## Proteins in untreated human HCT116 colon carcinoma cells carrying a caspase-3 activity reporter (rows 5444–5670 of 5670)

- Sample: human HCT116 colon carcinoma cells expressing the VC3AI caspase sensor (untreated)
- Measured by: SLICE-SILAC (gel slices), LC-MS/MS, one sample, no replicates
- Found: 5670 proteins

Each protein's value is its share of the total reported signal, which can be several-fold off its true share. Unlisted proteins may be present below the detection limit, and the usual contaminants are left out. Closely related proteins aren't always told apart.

| gene name | protein | abundance (ppm) |
| --- | --- | --- |
| BOLA1 | BolA-like protein 1 | 1.2 |
| EPM2AIP1 | EPM2A-interacting protein 1 | 1.2 |
| CCDC117 | Coiled-coil domain-containing protein 117 | 1.2 |
| KLHL36 | Kelch-like protein 36 | 1.2 |
| WIPF3 | WAS/WASL-interacting protein family member 3 | 1.2 |
| AGO3 | Protein argonaute-3 | 1.2 |
| FBXL20/FBXL2 | F-box/LRR-repeat protein 20 | 1.2 |
| SUPT7L | STAGA complex 65 subunit gamma | 1.2 |
| SLC4A2/SLC4A3 | Anion exchange protein 2 | 1.2 |
| DNAJC15 | DnaJ homolog subfamily C member 15 | 1.2 |
| SLC12A4/SLC12A6 | Solute carrier family 12 member 4 | 1.2 |
| GSE1 | Genetic suppressor element 1 | 1.2 |
| ELOVL7 | Very long chain fatty acid elongase 7 | 1.2 |
| DSN1 | Kinetochore-associated protein DSN1 homolog | 1.1 |
| GPSM1 | G-protein-signaling modulator 1 | 1.1 |
| ARL6 | ADP-ribosylation factor-like protein 6 | 1.1 |
| EXT2 | Exostosin-2 | 1.1 |
| MAU2 | MAU2 chromatid cohesion factor homolog | 1.1 |
| ZNF217 | Zinc finger protein 217 | 1.1 |
| PTGR3 | Prostaglandin reductase 3 | 1.1 |
| RPS6KB2 | Ribosomal protein S6 kinase beta-2 | 1.1 |
| NSUN6 | tRNA (cytosine(72)-C(5))-methyltransferase NSUN6 | 1.1 |
| SLC7A6OS | Probable RNA polymerase II nuclear localization protein SLC7A6OS | 1.1 |
| STYX | Serine/threonine/tyrosine-interacting protein | 1.1 |
| MFGE8 | Lactadherin | 1.1 |
| PDSS1 | All trans-polyprenyl-diphosphate synthase PDSS1 | 1.1 |
| LMO7 | LIM domain only protein 7 | 1.1 |
| ATP2B4 | Plasma membrane calcium-transporting ATPase 4 | 1.1 |
| CNOT8 | CCR4-NOT transcription complex subunit 8 | 1.1 |
| POMGNT2 | Protein O-linked-mannose beta-1,4-N-acetylglucosaminyltransferase 2 | 1.1 |
| CXXC1 | CXXC-type zinc finger protein 1 | 1.1 |
| WDR81 | WD repeat-containing protein 81 | 1.1 |
| CCND3 | G1/S-specific cyclin-D3 | 1.1 |
| CYTH3 | Cytohesin-3 | 1.1 |
| EPG5 | Ectopic P granules protein 5 homolog | 1.1 |
| AZGP1 | Zinc-alpha-2-glycoprotein | 1.1 |
| ADAT3 | Probable inactive tRNA-specific adenosine deaminase-like protein 3 | 1.1 |
| ZDHHC5 | Palmitoyltransferase ZDHHC5 | 1.1 |
| GMIP | GEM-interacting protein | 1.1 |
| ENDOG | Endonuclease G, mitochondrial | 1.1 |
| KBTBD4 | Kelch repeat and BTB domain-containing protein 4 | 1.1 |
| RGL3 | Ral guanine nucleotide dissociation stimulator-like 3 | 1.1 |
| TCTN3 | Tectonic-3 | 1.1 |
| NSL1 | Kinetochore-associated protein NSL1 homolog | 1.1 |
| IRF5 | Interferon regulatory factor 5 | 1.1 |
| KHNYN | Protein KHNYN | 1.1 |
| PLEKHM1 | Pleckstrin homology domain-containing family M member 1 | 1.1 |
| KLHL42 | Kelch-like protein 42 | 1.1 |
| DUSP5 | Dual specificity protein phosphatase 5 | 1.1 |
| CBX6 | Chromobox protein homolog 6 | 1.1 |
| STK4 | Serine/threonine-protein kinase 4 | 1.1 |
| KLHL7 | Kelch-like protein 7 | 1.1 |
| GALT | Galactose-1-phosphate uridylyltransferase | 1.1 |
| CHD7 | Chromodomain-helicase-DNA-binding protein 7 | 1.1 |
| CPTP | Ceramide-1-phosphate transfer protein | 1.1 |
| SNX11 | Sorting nexin-11 | 1.1 |
| TOPBP1 | DNA topoisomerase 2-binding protein 1 | 1.1 |
| TENT2 | Poly(A) RNA polymerase GLD2 | 1.1 |
| ATRN | Attractin | 1 |
| TNS3 | Tensin-3 | 1 |
| ATF3 | Cyclic AMP-dependent transcription factor ATF-3 | 1 |
| USP33 | Ubiquitin carboxyl-terminal hydrolase 33 | 1 |
| XIAP | E3 ubiquitin-protein ligase XIAP | 1 |
| CENATAC | Centrosomal AT-AC splicing factor | 1 |
| PANK3 | Pantothenate kinase 3 | 1 |
| RTTN | Rotatin | 1 |
| ST6GALNAC4 | Alpha-N-acetyl-neuraminyl-2,3-beta-galactosyl-1,3-N-acetyl-galactosaminide alpha-2,6-sialyltransferase | 1 |
| CEP135 | Centrosomal protein of 135 kDa | 1 |
| NEK1 | Serine/threonine-protein kinase Nek1 | 1 |
| RELB | Transcription factor RelB | 1 |
| TUT1 | Speckle targeted PIP5K1A-regulated poly(A) polymerase | 1 |
| IFIT1 | Antiviral innate immune response effector IFIT1 | 0.99 |
| RC3H1 | Roquin-1 | 0.99 |
| RAB30 | Ras-related protein Rab-30 | 0.99 |
| TRIML2 | Probable E3 ubiquitin-protein ligase TRIML2 | 0.99 |
| KLHL9 | Kelch-like protein 9 | 0.98 |
| TNKS2 | Poly [ADP-ribose] polymerase tankyrase-2 | 0.98 |
| DUSP4/DUSP2 | Dual specificity protein phosphatase 4 | 0.97 |
| CBX2 | Chromobox protein homolog 2 | 0.96 |
| HAL | Histidine ammonia-lyase | 0.96 |
| TDRKH | Tudor and KH domain-containing protein | 0.96 |
| MTFMT | Methionyl-tRNA formyltransferase, mitochondrial | 0.96 |
| SH3BGRL2 | SH3 domain-binding glutamic acid-rich-like protein 2 | 0.95 |
| FAM89B | Leucine repeat adapter protein 25 | 0.95 |
| CRYBG3 | Very large A-kinase anchor protein | 0.95 |
| NOTCH1 | Neurogenic locus notch homolog protein 1 | 0.95 |
| APBA3 | Amyloid-beta A4 precursor protein-binding family A member 3 | 0.95 |
| PEX6 | Peroxisomal ATPase PEX6 | 0.94 |
| WIZ | Protein Wiz | 0.93 |
| FBXO9 | F-box only protein 9 | 0.93 |
| ROR2 | Tyrosine-protein kinase transmembrane receptor ROR2 | 0.92 |
| CDK19 | Cyclin-dependent kinase 19 | 0.92 |
| BCL2L12 | Bcl-2-like protein 12 | 0.91 |
| ITM2B | Integral membrane protein 2B | 0.91 |
| SLC44A2 | Choline transporter-like protein 2 | 0.91 |
| TGFA | Protransforming growth factor alpha | 0.91 |
| LGALS7 | Galectin-7 | 0.9 |
| GPRIN1 | G protein-regulated inducer of neurite outgrowth 1 | 0.9 |
| DHRS2 | Dehydrogenase/reductase SDR family member 2, mitochondrial | 0.89 |
| RNPC3 | RNA-binding region-containing protein 3 | 0.89 |
| PRMT2 | Protein arginine N-methyltransferase 2 | 0.89 |
| SECISBP2L | Selenocysteine insertion sequence-binding protein 2-like | 0.88 |
| FRMD5 | FERM domain-containing protein 5 | 0.88 |
| R3HDM1 | R3H domain-containing protein 1 | 0.87 |
| NR2C2 | Nuclear receptor subfamily 2 group C member 2 | 0.86 |
| KIDINS220 | Kinase D-interacting substrate of 220 kDa | 0.86 |
| CRYBG2 | Beta/gamma crystallin domain-containing protein 2 | 0.85 |
| GLB1L2 | Beta-galactosidase-1-like protein 2 | 0.84 |
| DCUN1D4 | DCN1-like protein 4 | 0.84 |
| UVSSA | UV-stimulated scaffold protein A | 0.83 |
| TSPYL2 | Testis-specific Y-encoded-like protein 2 | 0.83 |
| RIC8B | Chaperone Ric-8B | 0.83 |
| SHCBP1 | SHC SH2 domain-binding protein 1 | 0.82 |
| UBIAD1 | UbiA prenyltransferase domain-containing protein 1 | 0.82 |
| RNF170 | E3 ubiquitin-protein ligase RNF170 | 0.82 |
| MON1A | Vacuolar fusion protein MON1 homolog A | 0.82 |
| RBFA | Putative ribosome-binding factor A, mitochondrial | 0.81 |
| B3GALT6 | Beta-1,3-galactosyltransferase 6 | 0.81 |
| CDKN2AIPNL | CDKN2AIP N-terminal-like protein | 0.8 |
| RIPOR1 | Rho family-interacting cell polarization regulator 1 | 0.8 |
| MAPKAPK2 | MAP kinase-activated protein kinase 2 | 0.8 |
| CDK17 | Cyclin-dependent kinase 17 | 0.8 |
| HDDC3 | Guanosine-3',5'-bis(diphosphate) 3'-pyrophosphohydrolase MESH1 | 0.8 |
| MAP3K4 | Mitogen-activated protein kinase kinase kinase 4 | 0.79 |
| WDR45 | WD repeat domain phosphoinositide-interacting protein 4 | 0.79 |
| RASSF7 | Ras association domain-containing protein 7 | 0.79 |
| LPIN3 | Phosphatidate phosphatase LPIN3 | 0.78 |
| VPS13D | Intermembrane lipid transfer protein VPS13D | 0.78 |
| TBC1D22A | TBC1 domain family member 22A | 0.77 |
| FAAP100 | Fanconi anemia core complex-associated protein 100 | 0.77 |
| POF1B | Protein POF1B | 0.76 |
| ADNP2 | Activity-dependent neuroprotector homeobox protein 2 | 0.76 |
| CDKN3 | Cyclin-dependent kinase inhibitor 3 | 0.76 |
| MSL1 | Male-specific lethal 1 homolog | 0.76 |
| ERCC5 | DNA excision repair protein ERCC-5 | 0.76 |
| WWC1 | Protein KIBRA | 0.76 |
| DYNC2I2 | Cytoplasmic dynein 2 intermediate chain 2 | 0.75 |
| ITPR1 | Inositol 1,4,5-trisphosphate-gated calcium channel ITPR1 | 0.75 |
| RLF | Zinc finger protein Rlf | 0.75 |
| GDE1 | Glycerophosphodiester phosphodiesterase 1 | 0.75 |
| ADAM15 | Disintegrin and metalloproteinase domain-containing protein 15 | 0.74 |
| ZFYVE27 | Protrudin | 0.74 |
| ZNF48 | Zinc finger protein 48 | 0.73 |
| SHROOM1 | Protein Shroom1 | 0.73 |
| CNOT6L | CCR4-NOT transcription complex subunit 6-like | 0.73 |
| INO80 | Chromatin-remodeling ATPase INO80 | 0.73 |
| C2CD2 | C2 domain-containing protein 2 | 0.73 |
| CHD2 | Chromodomain-helicase-DNA-binding protein 2 | 0.72 |
| SCD5 | Stearoyl-CoA desaturase 5 | 0.72 |
| TMT1A | Thiol S-methyltransferase TMT1A | 0.71 |
| ERCC6 | DNA excision repair protein ERCC-6 | 0.7 |
| GCAT | 2-amino-3-ketobutyrate coenzyme A ligase, mitochondrial | 0.69 |
| TECPR2 | Tectonin beta-propeller repeat-containing protein 2 | 0.69 |
| TMEM50A | Transmembrane protein 50A | 0.69 |
| KRT20 | Keratin, type I cytoskeletal 20 | 0.69 |
| DHRS13 | Dehydrogenase/reductase SDR family member 13 | 0.67 |
| NHSL1 | NHS-like protein 1 | 0.66 |
| TNFRSF10B | Tumor necrosis factor receptor superfamily member 10B | 0.66 |
| UBTD2 | Ubiquitin domain-containing protein 2 | 0.66 |
| MMAA | Methylmalonic aciduria type A protein, mitochondrial | 0.66 |
| RAB24 | Ras-related protein Rab-24 | 0.65 |
| KLF5 | Krueppel-like factor 5 | 0.65 |
| NSD1 | Histone-lysine N-methyltransferase, H3 lysine-36 specific | 0.65 |
| SSH2 | Protein phosphatase Slingshot homolog 2 | 0.65 |
| RNASEL | 2-5A-dependent ribonuclease | 0.65 |
| MELTF | Melanotransferrin | 0.64 |
| GOLIM4 | Golgi integral membrane protein 4 | 0.64 |
| RERE | Arginine-glutamic acid dipeptide repeats protein | 0.64 |
| CDK5RAP2 | CDK5 regulatory subunit-associated protein 2 | 0.63 |
| ANKRD13A | Ankyrin repeat domain-containing protein 13A | 0.63 |
| DIS3L | DIS3-like exonuclease 1 | 0.62 |
| ITPKC | Inositol-trisphosphate 3-kinase C | 0.62 |
| TMEM30A/TMEM30B | Cell cycle control protein 50A | 0.62 |
| CDCA2 | Cell division cycle-associated protein 2 | 0.62 |
| ZNF146 | Zinc finger protein OZF | 0.62 |
| DSC2 | Desmocollin-2 | 0.62 |
| USP12 | Ubiquitin carboxyl-terminal hydrolase 12 | 0.61 |
| B3GNTL1 | Queuosine-tRNA galactosyltransferase | 0.61 |
| ERO1B | ERO1-like protein beta | 0.6 |
| RAB11FIP5 | Rab11 family-interacting protein 5 | 0.6 |
| PPT2 | Lysosomal thioesterase PPT2 | 0.6 |
| SPTBN2 | Spectrin beta chain, non-erythrocytic 2 | 0.59 |
| CALCOCO1 | Calcium-binding and coiled-coil domain-containing protein 1 | 0.58 |
| MAPK8IP3 | C-Jun-amino-terminal kinase-interacting protein 3 | 0.58 |
| TIAM1 | Rho guanine nucleotide exchange factor TIAM1 | 0.57 |
| LTO1 | Protein LTO1 homolog | 0.56 |
| PHF1 | PHD finger protein 1 | 0.56 |
| HTT | Huntingtin | 0.56 |
| BMP2K | BMP-2-inducible protein kinase | 0.55 |
| RAI1 | Retinoic acid-induced protein 1 | 0.54 |
| AKAP10 | A-kinase anchor protein 10, mitochondrial | 0.54 |
| MED31 | Mediator of RNA polymerase II transcription subunit 31 | 0.54 |
| DNAJB9 | DnaJ homolog subfamily B member 9 | 0.53 |
| WWP2 | NEDD4-like E3 ubiquitin-protein ligase WWP2 | 0.52 |
| WDR62 | WD repeat-containing protein 62 | 0.52 |
| GPC1 | Glypican-1 | 0.51 |
| SMOX | Spermine oxidase | 0.51 |
| NTSR1 | Neurotensin receptor type 1 | 0.5 |
| AMFR | E3 ubiquitin-protein ligase AMFR | 0.49 |
| DUSP14 | Dual specificity protein phosphatase 14 | 0.49 |
| TMEM68 | DGAT1/2-independent enzyme synthesizing storage lipids | 0.49 |
| NCCRP1 | F-box only protein 50 | 0.49 |
| FAM76A | Protein FAM76A | 0.48 |
| PLEKHA3 | Pleckstrin homology domain-containing family A member 3 | 0.46 |
| CDK10 | Cyclin-dependent kinase 10 | 0.46 |
| TRIM11 | E3 ubiquitin-protein ligase TRIM11 | 0.46 |
| LENG9 | Leukocyte receptor cluster member 9 | 0.46 |
| SYNGR3 | Synaptogyrin-3 | 0.45 |
| SERPINE1 | Plasminogen activator inhibitor 1 | 0.43 |
| CEP55 | Centrosomal protein of 55 kDa | 0.42 |
| RASAL1 | RasGAP-activating-like protein 1 | 0.41 |
| CCN1 | CCN family member 1 | 0.41 |
| ALS2CL | ALS2 C-terminal-like protein | 0.41 |
| CEACAM1 | Cell adhesion molecule CEACAM1 | 0.4 |
| CIC | Protein capicua homolog | 0.39 |
| RBL2 | Retinoblastoma-like protein 2 | 0.36 |
| MTCL1 | Microtubule cross-linking factor 1 | 0.35 |
| NOTCH3 | Neurogenic locus notch homolog protein 3 | 0.34 |
| PIKFYVE | 1-phosphatidylinositol 3-phosphate 5-kinase | 0.3 |
| PRODH | Proline dehydrogenase 1, mitochondrial | 0.29 |
| THBS1 | Thrombospondin-1 | 0.23 |
| LAMA5 | Laminin subunit alpha-5 | 0.22 |
| RNF34 | E3 ubiquitin-protein ligase RNF34 | 0.21 |
| BLTP3A | Bridge-like lipid transfer protein family member 3A | 0.17 |
| TTK | Dual specificity protein kinase TTK | 0.13 |
| CAVIN2 | Caveolae-associated protein 2 | 0.1 |
| FBLN1 | Fibulin-1 | 0.034 |